## Polar metabolites and lysophospholipids in portal vein plasma of high-fat-fed C57BL/6J mice

The portal vein carries blood from the intestine, spleen and pancreas to the liver, so its plasma holds gut-absorbed and microbially produced compounds before the liver processes them. Male C57BL/6J mice, which are prone to diet-induced obesity, ate a 60%-fat diet for 12 weeks. They were then fasted for 2 hours, anaesthetized, and portal blood was collected. Plasma was analysed by hydrophilic-interaction LC-MS in positive ion mode.

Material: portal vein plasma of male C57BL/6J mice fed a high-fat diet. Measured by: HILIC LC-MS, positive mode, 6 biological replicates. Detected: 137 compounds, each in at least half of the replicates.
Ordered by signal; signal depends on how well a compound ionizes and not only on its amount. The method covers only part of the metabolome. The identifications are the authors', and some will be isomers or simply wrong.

- Leucine
- Tryptophan
- Histidine
- Valine
- Phenylalanine
- Isoleucine
- LPC 16:0
- LPC 18:0
- Tyrosine
- Dimethylarginine
- LPC 18:2
- LPC 18:1
- Phosphocholine
- Carnitine
- Betaine
- CAR 2:0
- LPC 18:3
- SDMA
- DMGV
- LPC 20:3
- Choline
- Taurine
- Creatine
- PC 34:3
- Proline
- Glutamine
- PE 38:4
- Lysine
- LPC 16:1
- PE 38:6
- PE P-40:6 or PE O-40:7
- Nicotinamide
- Aminoisobutyric acid
- PE P-38:4 or PE O-38:5
- Glycerophosphocholine
- Arginine
- Creatinine
- PE P-38:6 or PE O-38:7
- LPE 18:0
- PE 36:2
- LPE 20:0
- PE 36:4
- PE 40:6
- LPE 16:0
- Ureidopropionic acid
- Pantothenic acid
- PC P-38:5 or PC O-38:6
- PC O-36:5 or PC P-36:4
- LPE 18:2
- PE P-36:4 or PE O-36:5
- PE P-38:5 or PE O-38:6
- PC 32:2
- Methionine
- LPC 20:1
- PC P-38:6 or PC O-38:7
- CAR 16:0
- Alanine
- LPE 18:1
- Citrulline
- PC 30:0
- GABA
- 3-Dehydroxycarnitine
- PE 34:2
- Ornithine
- N6,N6,N6-Trimethyllysine
- Cer 18:1;O2/16:0
- LPC 24:0
- CAR 18:1
- CAR 4:0
- 1-Methylnicotinamide
- LPC O-18:1
- Threonine
- Dimethylglycine
- CAR 3:0
- PE P-36:2 or PE O-36:3
- Thiamine
- Asparagine
- N1-Acetylspermidine
- CAR 14:0
- Deoxycytidine
- CAR 4:0;O
- Pipecolic acid
- N-Monomethylarginine
- Cytosine
- PE P-34:1 or PE O-34:2
- N6-Methyllysine
- Anserine
- PE P-34:2 or PE O-34:3
- CAR 18:2
- Glutamic acid
- 1-Methylhistamine
- PE 34:0
- Hydroxyproline
- N-Acetylgalactosamine
- Trimethylamine N-oxide
- N6,N6-Dimethyllysine
- PC P-34:2 or PC O-34:3
- CAR 18:0
- 7-Methylguanine
- CAR 5:0
- CAR 18:1;O
- Serine
- Methylimidazoleacetic acid
- 1-Methylguanosine
- CAR DC3:0(2Me)
- Adenosine
- Glycine
- Linoleoyl ethanolamide
- LPC O-16:1
- Histamine
- N-Acetylleucine
- N6-Acetyllysine
- 5-Methylcytidine
- Imidazolepropionic acid
- Acisoga
- N-Lauroylglycine
- CAR 16:0;O
- Myristoleic acid
- Methionine sulfoxide
- Sphinganine
- Kynurenic acid
- N-Acetylarginine
- Prolylglycine
- Cyclohexylamine
- 4-Acetamidobutanoic acid
- CAR DC3:0
- Imidazoleacetic acid
- Proline betaine
- Ala-Ala
- Trigonelline
- N-Methylproline
- Putrescine
- N-Acetylputrescine
- Hypotaurine
- Ectoine
- Anthranilic acid
- Acetylcholine

Essential amino acids, led by leucine, tryptophan and histidine, dominate the signal, with LPC 16:0 and LPC 18:0 next. Each compound ionizes with a different efficiency, so the ranking does not indicate relative concentrations.